**Pseudomonas putida Periplasmic binding protein, putative (PP_2676)**

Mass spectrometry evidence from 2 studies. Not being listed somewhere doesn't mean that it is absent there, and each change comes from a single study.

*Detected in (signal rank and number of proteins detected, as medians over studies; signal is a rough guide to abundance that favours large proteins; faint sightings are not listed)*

• cultured cells [no. 1500 of 2600 (1 study)]

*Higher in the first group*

• Pseudomonas putida KT2440 wild-type cells carrying plasmid pTE518 | 1 g/L isoprenol vs glucose | quantified only in 1 g/L isoprenol (n=2)
• Pseudomonas putida KT2440 wild-type cells carrying plasmid pTE518 | 2 g/L isoprenol vs glucose | quantified only in 2 g/L isoprenol (n=2)
• Pseudomonas putida KT2440 carrying an empty vector | 1 g/L isoprenol vs no isoprenol | quantified only in 1 g/L isoprenol (n=4)

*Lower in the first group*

• rhamnolipid-producing Pseudomonas putida JAG1 (KT2440 derivative) cells grown in M9 mineral medium | acetate vs glucose as sole carbon source | 1.5x (n=5)